**PF3D7_0719300 Actin-related protein, putative, Plasmodium falciparum**

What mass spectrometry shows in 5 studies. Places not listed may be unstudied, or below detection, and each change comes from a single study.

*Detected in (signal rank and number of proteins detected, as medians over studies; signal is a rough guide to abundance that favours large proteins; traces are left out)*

• gametocytes	rank 1500 of 4300 (1 study)
• cultured cells (Plasmodium falciparum with Homo sapiens)	rank 1400 of 2500 (1 study)
• asexual blood stage (Plasmodium falciparum with Homo sapiens)	rank 2100 of 5900 (1 study)
• cultured cells	rank 1900 of 3800 (2 studies, 1600 to 2100)

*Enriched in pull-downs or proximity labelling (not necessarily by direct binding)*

• PHD2-GFP pull-down vs control beads, in GFP-trap pull-downs from nuclear extract of mixed-stage asexual Plasmodium falciparum 3D7 parasites: 4.3x (n=4)
• PF3D7_0306100-GFP pull-down vs control beads, in GFP-trap pull-downs from nuclear extract of mixed-stage asexual Plasmodium falciparum 3D7 parasites: 3.8x (n=4)
• PF3D7_1225200-GFP pull-down vs control beads, in GFP-trap pull-downs from nuclear extract of mixed-stage asexual Plasmodium falciparum 3D7 parasites: 4.8x (n=4)